**Cdsn, Corneodesmosin in Mus musculus**

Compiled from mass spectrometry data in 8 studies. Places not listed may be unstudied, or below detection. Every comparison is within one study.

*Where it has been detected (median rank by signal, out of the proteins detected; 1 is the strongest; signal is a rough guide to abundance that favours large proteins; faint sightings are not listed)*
* saliva [no. 170 of 2700 (1 study)]
* tear fluid [no. 200 of 1100 (1 study)]
* skin [no. 620 of 2600 (4 studies, 44 to 1700)]
* ear dermis [no. 720 of 2000 (1 study)]
* back skin dermis [no. 800 of 1900 (1 study)]
* forepaw [no. 1100 of 3500 (1 study)]
* back skin [no. 1600 of 3600 (1 study)]

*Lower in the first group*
* RDEB vs wild type, 10 weeks old [forepaws of mice]: 2.5× (n=3)